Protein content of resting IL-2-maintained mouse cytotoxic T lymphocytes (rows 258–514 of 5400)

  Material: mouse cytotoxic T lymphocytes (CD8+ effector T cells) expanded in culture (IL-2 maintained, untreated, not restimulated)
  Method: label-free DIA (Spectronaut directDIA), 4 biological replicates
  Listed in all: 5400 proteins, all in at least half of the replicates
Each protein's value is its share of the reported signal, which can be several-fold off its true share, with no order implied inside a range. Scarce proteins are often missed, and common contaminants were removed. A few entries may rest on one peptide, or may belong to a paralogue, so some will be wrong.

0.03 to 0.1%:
  Aars1
  Abce1
  Acadl
  Acat1
  Acly
  Akr1b1
  Aldoc
  Alyref
  Anxa5
  Ap1b1
  Arf1
  Arhgef1
  Arpc3
  Arpc4
  Arpc5
  Asns
  Ass1
  Atp1a1
  Atp2a2
  Calm1/Calm2/Calm3
  Cand1
  Capg
  Capn2
  Capza1
  Capza2
  Cbx3
  Cdc42
  Cdk1
  Chd4
  Copa
  Copb1
  Copb2
  Cs
  Cse1l
  Ctsd
  Cyrib
  Ddb1
  Dek
  Dhx15
  Dock2
  Dock8
  Dut
  Eef1b
  Eftud2
  Eif2s2
  Eif2s3x
  Eif3c
  Eif3d
  Eif3e
  Eif3i
  Eif3l
  Eif4a3
  Eif4b
  Eif4g1
  Elavl1
  Eno3
  Ercc6l
  Fbl
  Fcgbp
  Fdps
  Fkbp1a
  Fkbp4
  Flna
  Fmnl1
  Fubp1
  Fus
  Fxr1
  G3bp1
  Galk1
  Ganab
  Gcn1
  Gimap7
  Gmps
  Gnai2
  Gnb2
  Gsn
  Gstp1
  Gzmc
  H1-1
  H2ac21
  Hcls1
  Hk1
  Hk2
  Hmgcs1
  Hnrnpc
  Hnrnpd
  Hnrnpr
  Hnrnpul2
  Hprt1
  Hsph1
  Hyou1
  Iars1
  Immt
  Ipo5
  Itgb2
  Kars1
  Khsrp
  Kpna2
  Lars1
  Lasp1
  Lbr
  Lgals3
  Lig1
  Lonp1
  Lrpprc
  Mars1
  Mcm4
  Me2
  Mroh6
  Msto1
  Mtco2
  Myl12b
  Myo1g
  Naca
  Nap1l1
  Nars1
  Nasp
  Nes
  Nop56
  Nop58
  Nsun2
  Nudc
  Numa1
  Nup210
  Pabpc4
  Paics
  Pak2
  Pdia4
  Pdia6
  Pebp1
  Pgd
  Pgm1
  Phb1
  Phb2
  Ppa1
  Ppid
  Ppp1cc
  Ppp2r1a
  Prdx2
  Prdx5
  Prdx6
  Prep
  Prpf19
  Psma1
  Psma4
  Psma5
  Psma6
  Psma7
  Psmb1
  Psmb4
  Psmb8
  Psmc2
  Psmc3
  Psmc6
  Psmd1
  Psmd12
  Psmd2
  Psmd3
  Psme2
  Ptges3
  Ptpn6
  Qars1
  Rac2
  Ranbp1
  Ranbp2
  Rangap1
  Rap1b
  Rars1
  Rbbp4
  Rbmxl1
  Rcc2
  Rexo2
  Rhoa
  Rnh1
  Rpl17
  Rpl19
  Rpl21
  Rpl24
  Rpl27a
  Rpl29
  Rpl32
  Rpl34
  Rpl35
  Rpn2
  Rps10
  Rps15
  Rps17
  Rps26
  Rps28
  Rrm1
  Rsl1d1
  Ruvbl1
  Ruvbl2
  S100a6
  Sars1
  Sdha
  Septin7
  Sf3b1
  Sf3b3
  Slc3a2
  Smc2
  Smc4
  Smchd1
  Snrpd2
  Snrpd3
  Sod1
  Sptan1
  Sptbn1
  Srm
  Srsf2
  Srsf3
  Srsf7
  Ssb
  Ssrp1
  Stat1
  Stmn1
  Supt16h
  Syncrip
  Taldo1
  Tapbp
  Tars1
  Tfrc
  Tmpo
  Tpm4
  Tpp2
  Tpr
  Trim28
  U2af2
  Uba2
  Ube2i
  Ube2l3
  Ube2n
  Ube2v1
  Usp5
  Vasp
  Vdac2
  Xpo1
  Ybx1
  Ybx3
  Ywhah

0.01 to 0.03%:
  Adh5
  Bzw1
  Cdc37
  Ddx39b
  Etf1
  Glud1
  Hdlbp
  Larp1
  Lrrc59
  Lsp1
  Matr3
  Ppp2cb
  Psmc5
  Psmd11
  Serpinb9
  Smarca5
  Sugt1